# map1lc3a (Microtubule-associated protein 1 light chain 3 alpha) in Danio rerio

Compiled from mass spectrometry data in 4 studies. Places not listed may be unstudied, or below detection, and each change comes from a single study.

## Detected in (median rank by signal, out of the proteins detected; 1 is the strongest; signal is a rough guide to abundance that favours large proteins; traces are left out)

PAC2 cells  no. 1000 of 6400 (1 study)
eye  no. 1100 of 2700 (1 study)
ventricle  no. 2400 of 5000 (1 study)
atrium  no. 2800 of 5300 (1 study)
larval trunk  no. 3800 of 5700 (1 study)

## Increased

zebrafish PAC2 embryonic cell line cultured cells; day 28 (late stationary phase) vs day 4 (early exponential phase): 2.3× (n=3)
zebrafish PAC2 embryonic cell line cultured cells; day 18 (early stationary phase) vs day 7 (mid-exponential phase): 3.4× (n=3)